**Tc00.1047053510131.30 Uncharacterized protein, Trypanosoma cruzi**

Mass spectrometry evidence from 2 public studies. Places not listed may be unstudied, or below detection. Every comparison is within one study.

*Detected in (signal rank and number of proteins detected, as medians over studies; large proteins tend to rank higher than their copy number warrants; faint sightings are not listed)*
cultured cells: no. 680 of 1900 (1 study)
amastigotes: no. 1700 of 4700 (1 study)
epimastigotes: no. 2100 of 7500 (1 study)
trypomastigotes: no. 2000 of 3400 (1 study)